# Potassium channel TASK2 (Kcnk5), Mus musculus

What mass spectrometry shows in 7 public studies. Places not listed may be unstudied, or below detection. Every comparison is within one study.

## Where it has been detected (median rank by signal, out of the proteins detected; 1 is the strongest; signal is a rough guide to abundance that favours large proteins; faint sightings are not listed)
• kidney tubules | #3700 of 6100 (2 studies)
• Th2 cells | #4300 of 7200 (1 study)
• kidney | #6800 of 11000 (1 study)

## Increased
• primary CD4+ T cells from mice transduced with an empty vector; CD3/CD28 activation for 48 h vs non-stimulated, empty vector: quantified only in Control 48 h (n=4)

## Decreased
• intestinal epithelial cells isolated from the colon of mice; wild-type Citrobacter rodentium infection vs uninfected: 1.7x (n=2)
• liver of mice; CDAHFD vs regular chow: 1.5x (n=6)